Soluble proteome of Bradyrhizobium sp. HAMBI 2125 across the shift from aerobic to denitrifying growth (1 to 357 of 1428)

Bradyrhizobium sp. HAMBI 2125 is an isolate that can carry out complete denitrification, reducing nitrate via the periplasmic nitrate reductase Nap, and on through nitrite, NO and N2O to N2, the last step catalysed by N2O reductase (NosZ). Cells were grown in yeast-mannitol broth with nitrate, N2O and a little oxygen, and sampled from the aerobic inoculum and at 22, 27, 32 and 36 hours. These covered the end of oxygen respiration, rapid reduction of N2O and the later reduction of nitrate. Only the water-soluble fraction after bead-beating was analysed, and all time points are pooled here.

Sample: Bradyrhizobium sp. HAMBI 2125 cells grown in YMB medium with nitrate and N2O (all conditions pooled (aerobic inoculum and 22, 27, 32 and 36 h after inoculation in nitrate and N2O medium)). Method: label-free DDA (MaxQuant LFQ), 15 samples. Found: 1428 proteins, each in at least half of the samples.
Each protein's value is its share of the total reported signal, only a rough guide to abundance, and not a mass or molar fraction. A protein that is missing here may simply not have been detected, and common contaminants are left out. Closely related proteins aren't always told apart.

1. Elongation factor Tu (tuf); 4.9%
2. Carbohydrate ABC transporter substrate-binding protein, CUT1 family (GA0061098_100492); 3%
3. ATP synthase subunit beta (atpD); 2.9%
4. 60 kDa chaperonin (groL); 2.5%
5. 60 kDa chaperonin (GA0061098_10321); 2.5%
6. ATP synthase subunit alpha (atpA); 2.4%
7. Elongation factor G (fusA); 1.8%
8. Polyribonucleotide nucleotidyltransferase (pnp); 1.3%
9. Chaperone protein DnaK (dnaK); 1.2%
10. Malate dehydrogenase (mdh); 1.1%
11. Acetyl-CoA acetyltransferase (GA0061098_102915); 0.95%
12. Elongation factor Ts (tsf); 0.9%
13. Citrate synthase (GA0061098_102565); 0.89%
14. Tat (Twin-arginine translocation) pathway signal sequence (GA0061098_10017); 0.89%
15. Copper-containing nitrite reductase (GA0061098_1005130); 0.87%, detected in 14 of 15
16. Amino acid/amide ABC transporter substrate-binding protein, HAAT family (GA0061098_1001731); 0.86%
17. 30S ribosomal protein S1 (GA0061098_1013160); 0.86%
18. Glyceraldehyde-3-phosphate dehydrogenase (NAD+) (GA0061098_1003449); 0.84%
19. TCP-1/cpn60 chaperonin family protein (GA0061098_102791); 0.74%
20. S-adenosylmethionine synthase (metK); 0.72%
21. DNA-directed RNA polymerase subunit beta (rpoC); 0.71%
22. 30S ribosomal protein S4 (rpsD); 0.69%
23. Phasin family protein (GA0061098_100723); 0.66%
24. Nitrous-oxide reductase (nosZ); 0.64%
25. DNA-directed RNA polymerase subunit alpha (rpoA); 0.61%
26. DNA-directed RNA polymerase subunit beta (rpoB); 0.61%
27. Ketol-acid reductoisomerase (NADP(+)) (ilvC); 0.55%
28. Nucleoid DNA-binding protein (GA0061098_103749); 0.55%
29. Trigger factor (tig); 0.54%
30. 50S ribosomal protein L5 (rplE); 0.52%
31. Methylmalonate-semialdehyde dehydrogenase [acylating] (GA0061098_1002209); 0.5%
32. Isocitrate dehydrogenase (GA0061098_102291); 0.48%
33. 30S ribosomal protein S2 (rpsB); 0.47%
34. Nucleoside diphosphate kinase (ndk); 0.47%
35. 50S ribosomal protein L7/L12 (rplL); 0.46%
36. 3-isopropylmalate dehydrogenase (leuB); 0.46%
37. 30S ribosomal protein S8 (rpsH); 0.45%
38. Cold-shock DNA-binding protein family (GA0061098_1002234); 0.44%
39. 30S ribosomal protein S7 (rpsG); 0.44%
40. Periplasmic nitrate reductase (napA); 0.43%, detected in 14 of 15
41. Aconitate hydratase (GA0061098_101963); 0.4%
42. 30S ribosomal protein S13 (rpsM); 0.4%
43. ATP synthase subunit b (atpF); 0.39%
44. Aldehyde dehydrogenase (GA0061098_102525); 0.38%
45. Adenosylhomocysteinase (ahcY); 0.38%
46. ATP synthase gamma chain (atpG); 0.37%
47. Glutamine synthetase (GA0061098_102095); 0.37%
48. Pyruvate phosphate dikinase (GA0061098_10484); 0.37%
49. Carbohydrate ABC transporter substrate-binding protein, CUT1 family (GA0061098_1005121); 0.37%
50. Transcription termination/antitermination protein NusA (nusA); 0.37%
51. 3-hydroxyisobutyrate dehydrogenase (GA0061098_100110); 0.36%
52. 50S ribosomal protein L3 (rplC); 0.36%
53. 50S ribosomal protein L1 (rplA); 0.36%
54. Methyltransferase domain-containing protein (GA0061098_100353); 0.35%
55. Electron transfer flavoprotein alpha subunit apoprotein (GA0061098_1010244); 0.35%
56. Amino acid ABC transporter substrate-binding protein, PAAT family (GA0061098_102855); 0.35%
57. Dihydrolipoyllysine-residue succinyltransferase component of 2-oxoglutarate dehydrogenase complex (GA0061098_101948); 0.33%
58. Fructose-1,6-bisphosphatase (GA0061098_1006227); 0.33%
59. 2-oxoglutarate dehydrogenase E1 component (GA0061098_101949); 0.33%
60. Malate synthase G (glcB); 0.32%
61. 60 kDa chaperonin (GA0061098_103162); 0.32%
62. 50S ribosomal protein L25 (rplY); 0.32%
63. 50S ribosomal protein L10 (rplJ); 0.31%
64. 30S ribosomal protein S6 (rpsF); 0.3%
65. ATP synthase subunit delta (atpH); 0.3%
66. 30S ribosomal protein S9 (rpsI); 0.29%
67. Enolase (eno); 0.28%
68. 10 kDa chaperonin (groS); 0.27%
69. Carbohydrate ABC transporter substrate-binding protein, CUT1 family (GA0061098_1013169); 0.27%
70. Nitrogenase iron protein (nifH); 0.27%, detected in 13 of 15
71. 30S ribosomal protein S3 (rpsC); 0.27%
72. 50S ribosomal protein L15 (rplO); 0.27%
73. Sorbitol/mannitol transport system substrate-binding protein (GA0061098_1001426); 0.26%
74. Single-stranded DNA-binding protein (GA0061098_101557); 0.26%
75. 50S ribosomal protein L22 (rplV); 0.25%
76. Tripartite-type tricarboxylate transporter, receptor component TctC (GA0061098_101357); 0.25%
77. Bacterioferritin (GA0061098_103035); 0.24%
78. 50S ribosomal protein L20 (rplT); 0.23%
79. Electron transfer flavoprotein beta subunit (GA0061098_1010243); 0.23%
80. Succinate--CoA ligase (sucC); 0.23%
81. Phosphoserine transaminase (GA0061098_1008178); 0.23%
82. 50S ribosomal protein L24 (rplX); 0.22%
83. Enamine deaminase RidA, house cleaning of reactive enamine intermediates, YjgF/YER057c/UK114 family (GA0061098_10269); 0.22%
84. Regulator of RNase E activity RraA (GA0061098_1015158); 0.22%
85. Phosphoglycerate kinase (pgk); 0.22%
86. Serine hydroxymethyltransferase (glyA); 0.22%
87. 50S ribosomal protein L11 (rplK); 0.22%
88. Translation initiation factor IF-2 (infB); 0.22%
89. Adenylosuccinate synthetase (purA); 0.22%
90. Catalase-peroxidase (katG); 0.22%
91. Transcription termination/antitermination protein NusG (nusG); 0.22%
92. 50S ribosomal protein L16 (rplP); 0.21%
93. Amino acid/amide ABC transporter substrate-binding protein, HAAT family (GA0061098_102745); 0.21%
94. Glutamate synthase (NADH) large subunit (GA0061098_10477); 0.21%
95. dTDP-4-amino-4,6-dideoxygalactose transaminase (GA0061098_1007273); 0.21%
96. 30S ribosomal protein S15 (rpsO); 0.21%
97. Transcription termination factor Rho (rho); 0.21%
98. 50S ribosomal protein L6 (rplF); 0.2%
99. CBS domain-containing protein (GA0061098_1009239); 0.2%, detected in 14 of 15
100. Superoxide dismutase (GA0061098_103840); 0.2%
101. Aspartate-semialdehyde dehydrogenase (asd); 0.2%
102. Aspartokinase (GA0061098_102932); 0.19%
103. Uncharacterized conserved protein, LabA/DUF88 family (GA0061098_105015); 0.19%
104. 30S ribosomal protein S5 (rpsE); 0.19%
105. Adenylosuccinate lyase (GA0061098_102727); 0.19%
106. Formyl-CoA:oxalate CoA-transferase (frc); 0.19%
107. General L-amino acid-binding protein (GA0061098_100698); 0.18%
108. Aspartate aminotransferase (GA0061098_1008195); 0.18%
109. C-terminal processing peptidase-3. Serine peptidase. MEROPS family S41A (GA0061098_101930); 0.18%
110. Cbb3-type cytochrome c oxidase subunit (GA0061098_102440); 0.18%, detected in 14 of 15
111. Peptide/nickel transport system substrate-binding protein (GA0061098_1010218); 0.18%
112. Lon protease (lon); 0.18%
113. Tripartite ATP-independent transporter solute receptor, DctP family (GA0061098_1011206); 0.17%
114. Acetyl-coenzyme A synthetase (acsA); 0.17%
115. GTP-binding protein (GA0061098_1019141); 0.17%
116. 2,3-bisphosphoglycerate-dependent phosphoglycerate mutase (gpmA); 0.17%
117. Malate dehydrogenase (Oxaloacetate-decarboxylating)(NADP+) (GA0061098_1002531); 0.17%
118. 50S ribosomal protein L2 (rplB); 0.17%
119. Peptide/nickel transport system substrate-binding protein (GA0061098_103230); 0.17%
120. D-3-phosphoglycerate dehydrogenase (GA0061098_1008177); 0.17%
121. Phasin (GA0061098_1001767); 0.17%
122. 3-oxoacid CoA-transferase subunit A (GA0061098_1005126); 0.17%
123. S1 motif domain-containing protein (GA0061098_100872); 0.16%
124. Elongation factor P (efp); 0.16%
125. Cold-shock DNA-binding protein family (GA0061098_1003375); 0.16%
126. Cytochrome b (GA0061098_100454); 0.16%
127. Porin (GA0061098_1011153); 0.16%
128. 3-oxoadipyl-CoA thiolase (GA0061098_1017137); 0.16%
129. Carbonic anhydrase (GA0061098_102588); 0.16%
130. S-(hydroxymethyl)glutathione dehydrogenase (GA0061098_10376); 0.16%
131. Pyruvate dehydrogenase E1 component subunit beta (GA0061098_102523); 0.16%
132. Beta sliding clamp (GA0061098_101373); 0.16%
133. Phosphoenolpyruvate carboxykinase (ATP) (pckA); 0.16%
134. Succinate--CoA ligase (sucD); 0.16%
135. CobQ/CobB/MinD/ParA nucleotide binding domain-containing protein (GA0061098_100448); 0.16%
136. Fumarylpyruvate hydrolase (GA0061098_100984); 0.16%
137. Phasin (GA0061098_1008173); 0.16%
138. Succinate dehydrogenase flavoprotein subunit (GA0061098_1019111); 0.15%
139. Cytochrome c (GA0061098_1003349); 0.15%
140. 50S ribosomal protein L4 (rplD); 0.15%
141. Carbohydrate ABC transporter substrate-binding protein, CUT1 family (GA0061098_1002163); 0.15%
142. 4-aminobutyrate---pyruvate transaminase (GA0061098_1002519); 0.15%
143. 50S ribosomal protein L13 (rplM); 0.15%
144. 2-keto-4-pentenoate hydratase/2-oxohepta-3-ene-1,7-dioic acid hydratase (Catechol pathway) (GA0061098_1003267); 0.15%
145. 1-deoxy-D-xylulose-5-phosphate synthase (dxs); 0.15%
146. Leucine--tRNA ligase (leuS); 0.15%
147. 50S ribosomal protein L17 (rplQ); 0.15%
148. Phosphomethylpyrimidine synthase (thiC); 0.14%
149. 4-hydroxy-tetrahydrodipicolinate synthase (GA0061098_100394); 0.14%
150. 30S ribosomal protein S10 (rpsJ); 0.14%
151. Inosine-5-monophosphate dehydrogenase (guaB); 0.14%
152. Mannose-1-phosphate guanylyltransferase (GDP) /mannose-6-phosphate isomerase, type 2 (GA0061098_100970); 0.14%
153. Acyl CoA:acetate/3-ketoacid CoA transferase (GA0061098_101317); 0.14%
154. Enamine deaminase RidA, house cleaning of reactive enamine intermediates, YjgF/YER057c/UK114 family (GA0061098_10074); 0.14%
155. Chaperone protein HtpG (htpG); 0.14%
156. Peptidylprolyl isomerase (GA0061098_102945); 0.14%
157. Peptidyl-prolyl cis-trans isomerase (GA0061098_101568); 0.14%
158. D-alanine aminotransferase apoenzyme (GA0061098_102851); 0.14%
159. Threonine synthase (GA0061098_102517); 0.13%
160. Dihydroxy-acid dehydratase (ilvD); 0.13%
161. NADH-quinone oxidoreductase subunit D (nuoD); 0.13%
162. ATP-dependent Clp protease ATP-binding subunit ClpX (clpX); 0.13%
163. Tripartite ATP-independent transporter solute receptor, DctP family (GA0061098_100625); 0.13%
164. Cytochrome c oxidase cbb3-type subunit 2 (GA0061098_102438); 0.13%
165. 30S ribosomal protein S16 (rpsP); 0.13%
166. Phenylalanine--tRNA ligase beta subunit (pheT); 0.13%
167. 30S ribosomal protein S11 (rpsK); 0.13%
168. Outer membrane protein assembly factor BamA (bamA); 0.13%
169. Short chain enoyl-CoA hydratase /3-hydroxyacyl-CoA dehydrogenase (GA0061098_1010137); 0.13%
170. Protein translocase subunit SecA (secA); 0.13%
171. 50S ribosomal protein L14 (rplN); 0.13%
172. TRAP-type mannitol/chloroaromatic compound transport system, substrate-binding protein (GA0061098_1006361); 0.13%
173. Dihydrolipoyl dehydrogenase (GA0061098_101945); 0.13%
174. Ribonuclease E (rne); 0.12%
175. Protein-export protein SecB (secB); 0.12%
176. 50S ribosomal protein L19 (rplS); 0.12%
177. RNA polymerase sigma factor RpoD (rpoD); 0.12%
178. 2-isopropylmalate synthase (leuA); 0.12%
179. Argininosuccinate synthase (argG); 0.12%
180. 30S ribosomal protein S19 (rpsS); 0.12%
181. Vitamin B12-dependent ribonucleotide reductase (GA0061098_1006307); 0.12%
182. Response regulator receiver domain-containing protein (GA0061098_103824); 0.12%
183. 50S ribosomal protein L31 (rpmE); 0.12%
184. 30S ribosomal protein S17 (rpsQ); 0.12%
185. Fructose-1,6-bisphosphate aldolase (GA0061098_1003447); 0.12%
186. Nucleoside-diphosphate-sugar epimerase (GA0061098_1002166); 0.12%
187. Lactate dehydrogenase (GA0061098_101088); 0.12%
188. Bifunctional purine biosynthesis protein PurH (purH); 0.12%
189. Acetyl-CoA C-acetyltransferase (GA0061098_1002169); 0.12%
190. UTP--glucose-1-phosphate uridylyltransferase (GA0061098_1003427); 0.11%
191. Acetylornithine aminotransferase (argD); 0.11%
192. 50S ribosomal protein L23 (rplW); 0.11%
193. Phosphomannomutase / phosphoglucomutase (GA0061098_10038); 0.11%
194. NADH-quinone oxidoreductase (GA0061098_1020135); 0.11%
195. Aspartate--tRNA(Asp/Asn) ligase (aspS); 0.11%
196. 2,3,4,5-tetrahydropyridine-2,6-dicarboxylate N-succinyltransferase (dapD); 0.11%
197. Uncharacterized conserved protein GlcG, DUF336 family (GA0061098_1009178); 0.11%
198. Biotin carboxyl carrier protein /biotin carboxylase (GA0061098_100799); 0.11%
199. Carbohydrate ABC transporter ATP-binding protein, CUT1 family (GA0061098_1002162); 0.11%
200. ATP-dependent zinc metalloprotease FtsH (ftsH); 0.11%
201. Cyclophilin-like superfamily protein (GA0061098_102376); 0.11%
202. Lactoylglutathione lyase (GA0061098_1006156); 0.11%
203. NAD(P) transhydrogenase subunit alpha (GA0061098_100593); 0.11%
204. Amino acid/amide ABC transporter substrate-binding protein, HAAT family (GA0061098_1003324); 0.11%
205. Malonyl CoA-acyl carrier protein transacylase (GA0061098_1002467); 0.11%
206. Oxalyl-CoA decarboxylase (GA0061098_1001484); 0.1%
207. Nitrogen regulatory protein P-II family (GA0061098_102189); 0.1%
208. Histidinol-phosphate aminotransferase (hisC); 0.1%
209. Copper(I)-binding protein (GA0061098_104418); 0.1%
210. 5-methyltetrahydropteroyltriglutamate--homocysteine methyltransferase (GA0061098_100997); 0.1%
211. Gamma-glutamyltransferase 2. Threonine peptidase. MEROPS family T03 (GA0061098_1004131); 0.1%
212. ATP synthase epsilon chain (atpC); 0.1%
213. NADH-quinone oxidoreductase subunit F (GA0061098_1020134); 0.1%
214. 4-hydroxy-3-methylbut-2-en-1-yl diphosphate synthase (flavodoxin) (ispG); 0.1%
215. N5-carboxyaminoimidazole ribonucleotide synthase (purK); 0.1%
216. 4-hydroxy-3-methylbut-2-enyl diphosphate reductase (ispH); 0.099%
217. N-ethylmaleimide reductase (GA0061098_100491); 0.098%
218. GMP synthase [glutamine-hydrolyzing] (guaA); 0.097%
219. Carbamoyl-phosphate synthase large chain (carB); 0.096%
220. Tryptophan synthase beta chain (trpB); 0.096%
221. Methyl-accepting chemotaxis protein (GA0061098_1001721); 0.095%, detected in 12 of 15
222. Glutaryl-CoA dehydrogenase (GA0061098_1018117); 0.095%
223. Glycerol-3-phosphate dehydrogenase (GA0061098_100498); 0.095%
224. Invasion protein IalB, involved in pathogenesis (GA0061098_1015136); 0.095%
225. 3-isopropylmalate dehydratase small subunit (leuD); 0.094%
226. Protein HflC (GA0061098_101291); 0.094%
227. 50S ribosomal protein L18 (rplR); 0.094%
228. 30S ribosomal protein S12 (rpsL); 0.094%
229. Transketolase (GA0061098_1003450); 0.094%
230. Valine--tRNA ligase (valS); 0.094%
231. Nitrogenase molybdenum-iron protein beta chain (GA0061098_1005246); 0.093%, detected in 14 of 15
232. Cysteine synthase (GA0061098_101576); 0.093%
233. Methyltransferase domain-containing protein (GA0061098_1007263); 0.093%
234. Fumarate hydratase class I (GA0061098_102248); 0.092%
235. ATP-dependent RNA helicase SUPV3L1/SUV3 (GA0061098_101016); 0.092%
236. Carbon-monoxide dehydrogenase medium subunit (GA0061098_102757); 0.09%
237. Glutamate synthase (NADH) small subunit (GA0061098_10476); 0.089%
238. Glycine dehydrogenase (decarboxylating) (gcvP); 0.088%
239. Non-heme chloroperoxidase (GA0061098_1003138); 0.088%
240. 3-oxoacyl-[acyl-carrier protein] reductase (GA0061098_1003270); 0.086%
241. Chromosome partition protein Smc (smc); 0.086%
242. Beta-alanine--pyruvate transaminase (GA0061098_1004351); 0.085%
243. TRAP transporter solute receptor, TAXI family (GA0061098_1003178); 0.085%
244. Glutamate--tRNA ligase (gltX); 0.084%
245. Predicted DNA-binding protein, contains Ribbon-helix-helix (RHH) domain (GA0061098_1012106); 0.084%
246. Tartrate dehydrogenase/decarboxylase / D-malate dehydrogenase (GA0061098_1001738); 0.083%
247. DNA-directed RNA polymerase subunit omega (rpoZ); 0.081%
248. Regulator of RNase E activity RraA (GA0061098_100244); 0.081%
249. Cytoplasmic protein (GA0061098_1003189); 0.081%
250. Carbon-monoxide dehydrogenase small subunit (GA0061098_102756); 0.08%
251. 50S ribosomal protein L9 (rplI); 0.08%
252. Succinate dehydrogenase iron-sulfur subunit (GA0061098_1019112); 0.079%
253. Alanine-glyoxylate transaminase / serine-glyoxylate transaminase / serine-pyruvate transaminase (GA0061098_1009176); 0.079%
254. Acetyltransferase component of pyruvate dehydrogenase complex (GA0061098_102520); 0.079%
255. Aldehyde dehydrogenase (NAD+) (GA0061098_1001829); 0.079%
256. Alanine--tRNA ligase (alaS); 0.077%
257. Protein HflK (GA0061098_101292); 0.077%
258. Iron complex outermembrane recepter protein (GA0061098_1001368); 0.077%
259. 4-hydroxy-tetrahydrodipicolinate synthase (GA0061098_1007179); 0.076%
260. NADH-quinone oxidoreductase subunit C (nuoC); 0.076%
261. 3-hydroxybutyrate dehydrogenase (GA0061098_1003416); 0.076%
262. Transcriptional regulator, CarD family (GA0061098_101019); 0.076%
263. Short chain enoyl-CoA hydratase (GA0061098_1001624); 0.075%
264. ATP-dependent Clp protease proteolytic subunit (clpP); 0.075%
265. Ribonuclease D (GA0061098_1013184); 0.075%
266. Hydroxyacylglutathione hydrolase (gloB); 0.074%
267. Adenylate kinase (adk); 0.074%
268. DUF1993 domain-containing protein (GA0061098_100490); 0.073%
269. Transcriptional regulator, LysR family (GA0061098_1008156); 0.073%
270. Glycine--tRNA ligase alpha subunit (glyQ); 0.073%
271. Amino acid/amide ABC transporter substrate-binding protein, HAAT family (GA0061098_101757); 0.073%
272. 5-oxoprolinase subunit A (pxpA); 0.072%
273. 3-hydroxyacyl-CoA dehydrogenase (GA0061098_10145); 0.072%
274. Putative tricarboxylic transport membrane protein (GA0061098_1001480); 0.072%
275. Dihydroxy-acid dehydratase (GA0061098_1002160); 0.072%
276. RNA polymerase sigma factor (GA0061098_103823); 0.071%
277. Chaperone protein ClpB (clpB); 0.071%
278. Transcription elongation factor GreA (greA); 0.07%
279. Glutamine synthetase (GA0061098_1006392); 0.07%
280. 3-oxoacyl-[acyl-carrier-protein] synthase II (GA0061098_100256); 0.07%
281. Protein GrpE (grpE); 0.069%
282. NADH dehydrogenase subunit E (GA0061098_1020132); 0.069%
283. Ribose-phosphate pyrophosphokinase (prs); 0.069%
284. S-(Hydroxymethyl)glutathione dehydrogenase / alcohol dehydrogenase (GA0061098_100354); 0.069%
285. ATP-binding cassette protein, ChvD family (GA0061098_103041); 0.069%
286. Aldehyde dehydrogenase (NAD+) (GA0061098_100927); 0.069%
287. Protein required for attachment to host cells (GA0061098_1007146); 0.068%
288. 4-hydroxy-2-oxoheptanedioate aldolase (GA0061098_1001684); 0.068%
289. Ribonuclease PH (rph); 0.067%
290. Acetylornithine deacetylase/Succinyl-diaminopimelate desuccinylase (GA0061098_1001593); 0.067%
291. Catechol 2,3-dioxygenase (GA0061098_1007173); 0.067%
292. Dihydroorotase (GA0061098_104822); 0.066%
293. DUF992 domain-containing protein (GA0061098_1008194); 0.066%
294. Ketoreductase domain-containing protein (GA0061098_1001698); 0.066%
295. Peptidylprolyl isomerase (GA0061098_102540); 0.065%
296. Two component transcriptional regulator, LuxR family (GA0061098_105516); 0.065%
297. Orotidine 5-phosphate decarboxylase (pyrF); 0.064%
298. 1-Cys peroxiredoxin (GA0061098_1007138); 0.064%
299. 2-keto-3-deoxy-L-fuconate dehydrogenase (GA0061098_1002159); 0.064%
300. Tol-Pal system protein TolB (tolB); 0.063%
301. CTP synthase (pyrG); 0.063%
302. PmbA protein (GA0061098_1008307); 0.063%
303. Cystathionine beta-lyase (GA0061098_100699); 0.063%
304. DUF2059 domain-containing protein (GA0061098_10029); 0.063%
305. Acyl-CoA dehydrogenase (GA0061098_1007297); 0.062%
306. 50S ribosomal protein L21 (rplU); 0.062%
307. Methionyl-tRNA formyltransferase (GA0061098_101583); 0.062%
308. 3-oxoacyl-[acyl-carrier-protein] synthase II (GA0061098_100255); 0.062%
309. 30S ribosomal protein S20 (rpsT); 0.061%, detected in 14 of 15
310. Glutathione-dependent formaldehyde-activating enzyme (gfa); 0.061%
311. PKS_ER domain-containing protein (GA0061098_102530); 0.061%
312. Phosphoribosylaminoimidazole-succinocarboxamide synthase (purC); 0.061%
313. Acetolactate synthase-1/2/3 large subunit (GA0061098_1011213); 0.061%
314. Alcohol dehydrogenase, propanol-preferring (GA0061098_102765); 0.06%, detected in 13 of 15
315. Tripartite-type tricarboxylate transporter, receptor component TctC (GA0061098_101297); 0.06%
316. Fatty-acyl-CoA synthase (GA0061098_1018114); 0.06%
317. Propionyl-CoA carboxylase carboxyltransferase subunit (GA0061098_1007201); 0.059%
318. Nucleoid DNA-binding protein (GA0061098_1006151); 0.059%
319. Tryptophan--tRNA ligase (trpS); 0.059%
320. RNA-binding protein Hfq (hfq); 0.059%
321. Acyl carrier protein (acpP); 0.058%
322. 50S ribosomal protein L28 (rpmB); 0.058%
323. Ornithine--oxo-acid transaminase (GA0061098_1001646); 0.058%
324. Pyruvate kinase (GA0061098_100581); 0.058%
325. 3-oxoacyl-[acyl-carrier-protein] reductase (GA0061098_1002468); 0.057%
326. Segregation and condensation protein B (GA0061098_101511); 0.057%
327. Peptidoglycan-associated protein (pal); 0.057%
328. O-acetylhomoserine sulfhydrylase (GA0061098_102073); 0.057%
329. Arginine--tRNA ligase (argS); 0.057%
330. Repressor LexA (GA0061098_102354); 0.056%
331. Histidine phosphotransferase ChpT (GA0061098_10082); 0.056%
332. Thioredoxin (GA0061098_1013149); 0.056%
333. Proline--tRNA ligase (proS); 0.056%
334. Delta-1-pyrroline-5-carboxylate dehydrogenase (GA0061098_100940); 0.056%
335. Glutaredoxin (GA0061098_10274); 0.056%
336. Nitric oxide reductase NorQ protein (GA0061098_1001430); 0.055%, detected in 13 of 15
337. Amidase (GA0061098_1001740); 0.055%
338. Glycine--tRNA ligase beta subunit (glyS); 0.055%
339. Oleate hydratase (GA0061098_1003168); 0.055%, detected in 14 of 15
340. Branched-chain-amino-acid aminotransferase (GA0061098_1008249); 0.054%
341. Phenylalanine--tRNA ligase alpha subunit (pheS); 0.054%
342. Phosphoribosylformylglycinamidine synthase subunit PurL (purL); 0.054%
343. Periplasmic serine endoprotease DegP-like (GA0061098_101289); 0.054%
344. Anthranilate synthase (GA0061098_100452); 0.053%
345. Threonine--tRNA ligase (thrS); 0.053%
346. N5-carboxyaminoimidazole ribonucleotide mutase (purE); 0.053%
347. Outer membrane immunogenic protein (GA0061098_1010182); 0.053%
348. Putative NAD(P)H quinone oxidoreductase, PIG3 family (GA0061098_1003431); 0.052%
349. Tetratricopeptide repeat-containing protein (GA0061098_100413); 0.052%
350. Membrane fusion protein, multidrug efflux system (GA0061098_1001795); 0.052%
351. Superfamily II DNA and RNA helicase (GA0061098_1006246); 0.052%
352. 50S ribosomal protein L27 (rpmA); 0.051%
353. Glyoxylase, beta-lactamase superfamily II (GA0061098_102529); 0.051%
354. 3-hydroxyisobutyrate dehydrogenase (GA0061098_1002212); 0.051%
355. Carbon-monoxide dehydrogenase large subunit (GA0061098_100864); 0.05%
356. Thioredoxin reductase (GA0061098_1008155); 0.05%
357. Cysteine synthase A (GA0061098_100691); 0.05%

Translation factors, chaperonins, ATP synthase subunits and central carbon enzymes such as malate dehydrogenase and citrate synthase lead the list, as expected for growing bacterial cells. Several denitrification enzymes rank high, including copper-containing nitrite reductase, nitrous-oxide reductase NosZ and periplasmic nitrate reductase NapA. The values are each protein's percentage of the summed LFQ intensity, so they are relative shares and not absolute amounts. Because only soluble proteins were extracted, integral membrane proteins are likely under-represented, and the pooled profile mixes aerobic and anaerobic states.